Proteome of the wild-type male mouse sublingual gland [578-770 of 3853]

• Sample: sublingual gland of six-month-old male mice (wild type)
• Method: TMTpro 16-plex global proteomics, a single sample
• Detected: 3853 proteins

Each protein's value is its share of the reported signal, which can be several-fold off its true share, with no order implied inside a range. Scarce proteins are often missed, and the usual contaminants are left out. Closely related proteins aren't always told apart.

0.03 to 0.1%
• Abce1
• Acad8
• Acad9
• Acadm
• Acadvl
• Acbd3
• Acsf2
• Acsl1
• Aimp1
• Aldh5a1
• Ank3
• Anpep
• Anxa11
• Ap1g1
• Ap1m2
• Apoa4
• Appl2
• Arf3
• Arfgef2
• Arfip2
• Arl1
• Arpc2
• Atic
• Atp13a1
• Atp5f1e
• Atp5mg
• Atp6v1b2
• Bdh1
• Bphl
• Calu
• Cant1
• Capzb
• Cast
• Cbr2
• Cd2ap
• Cgn
• Cgnl1
• Clint1
• Clip1
• Clybl
• Cobll1
• Copz1
• Coro1b
• Cox6c
• Cpt2
• Csad
• Csde1
• Cstb
• Ctnnb1
• Ctnnd1
• Ctsb
• Ctsd
• Cttn
• Cyb5a
• Cyb5r3
• Dap
• Dctn1
• Dctn2
• Dcxr
• Ddb1
• Ddi2
• Ddx17
• Dhrs4
• Dhx15
• Dnajb11
• Dnpep
• Dpysl2
• Eci1
• Eif2s1
• Eif2s3x
• Eif3b
• Eif5
• Ephx1
• Erp29
• Ezr
• Fam114a1
• Fam3c
• Fbl
• Fkbp4
• Galm
• Galnt5
• Gc
• Gcc2
• Gcdh
• Glo1
• Gnaq
• Golga3
• Gpd1
• Grhpr
• Gspt1
• Gsto1
• Gstt3
• Hibadh
• Hid1
• Hint1
• Hip1r
• Hist1h2af
• Hmgn2
• Hnrnpf
• Hnrnpul2
• Hspa1a
• Hspb1
• Ide
• Idh3g
• Itgb4
• Khsrp
• Kyat3
• Lama5
• Letm1
• Lgals1
• Lonp1
• Macf1
• Mapre2
• Matr3
• Mtco2
• Nap1l4
• Ndufa9
• Nebl
• Nedd4
• Nid2
• Nolc1
• Ola1
• Pdlim1
• Pgls
• Pglyrp1
• Pigr
• Plxnb2
• Por
• Ppp1ca
• Ppp2r1a
• Prkar2a
• Prom2
• Prpf8
• Psma1
• Psma3
• Psma4
• Psmc2
• Psmc3
• Psmd3
• Psme1
• Ptbp1
• Pura
• Pycr2
• Rab10
• Rab5a
• Rac1
• Ran
• Rap1gap
• Rcn2
• Rpl13
• Rpl18a
• Rpl27a
• Rpl29
• Rpl31
• Rpl34
• Rpl35
• Rps15a
• Rps20
• Rps29
• Rsu1
• Sacm1l
• Samhd1
• Scyl1
• Sdf2l1
• Sec24a
• Septin9
• Serbp1
• Shmt2
• Slc25a11
• Slc25a12
• Slc39a7
• Snx2
• Spr
• Srp54
• Srp68
• Srsf3
• Tardbp
• Tjp1
• Tmed3
• Tmed4
• Tmod3
• Tmpo
• Trim28
• Tst
• Twf1
• Txndc12
• Ube2n
• Uqcrb
• Vps35
• Vwa5a
• Yars1
• Ywhab
• Ywhah